== CHRD – Chordin in Homo sapiens [Q9H2X0] ==

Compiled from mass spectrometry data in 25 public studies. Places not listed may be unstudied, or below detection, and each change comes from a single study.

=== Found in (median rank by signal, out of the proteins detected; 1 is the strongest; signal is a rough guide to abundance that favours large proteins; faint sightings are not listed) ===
  inner annulus fibrosus [no. 220 of 970 (1 study)]
  NP/inner annulus fibrosus [no. 270 of 990 (1 study)]
  nucleus pulposus [no. 340 of 830 (1 study)]
  lens capsule [no. 340 of 680 (2 studies, 250 to 420)]
  outer annulus fibrosus [no. 570 of 1500 (1 study)]
  cerebrospinal fluid [no. 530 of 1100 (11 studies, middle half 500 to 650)]
  amniotic fluid [no. 1000 of 1700 (2 studies, 860 to 1200)]
  TT cells [no. 4400 of 8100 (1 study)]
  midbrain organoids [no. 4000 of 6300 (1 study)]
  thoracic aorta [no. 4400 of 6800 (1 study)]

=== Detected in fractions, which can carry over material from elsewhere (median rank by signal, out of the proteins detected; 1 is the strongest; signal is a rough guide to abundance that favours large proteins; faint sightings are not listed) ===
  cerebrospinal fluid, bead-enriched fraction [no. 420 of 1500 (1 study)]

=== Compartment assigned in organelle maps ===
  nucleus (UniProt gives secreted) [NCI-H1568 cells]

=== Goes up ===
  human CHLA-10 Ewing sarcoma cells with doxycycline-inducible EWSR1-FLI1 shRNA; doxycycline-induced EWSR1-FLI1 knockdown vs untreated: 1.9x (n=3)
  H9 human embryonic stem cells differentiating into induced neurons by NGN2 induction; day 1 vs day 0 of neuronal differentiation: 3.4x (n=2)
  H9 human embryonic stem cells differentiating into induced neurons by NGN2 induction; day 2 vs day 0 of neuronal differentiation: 12x (n=2)
  H9 human embryonic stem cells differentiating into induced neurons by NGN2 induction; day 4 vs day 0 of neuronal differentiation: 14x (n=2)
  H9 human embryonic stem cells differentiating into induced neurons by NGN2 induction; day 6 vs day 0 of neuronal differentiation: 10x (n=2); this study has 3 more such comparisons
  human iPSC-derived cells carrying doxycycline-inducible NGN2, cultured feeder-free; day 14 of neuronal induction vs undifferentiated iPSCs: quantified only in Day 14 neurons (n=3)
  human NCI-H1944 lung adenocarcinoma cells; IFN-γ (24 h) vs no IFN-γ, both with negative control siRNA: 2.8x (n=3)
  human NCI-H1944 lung adenocarcinoma cells; IFN-γ (48 h) vs no IFN-γ, both with negative control siRNA: 1.7x (n=3)

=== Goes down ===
  cerebrospinal fluid from human patients; subarachnoid hemorrhage vs control: 1.9x (n=4)
  human iPSC-derived cardiomyocytes; day 60 vs day 5 of maturation, wild type: quantified only in WT day 5 (n=3)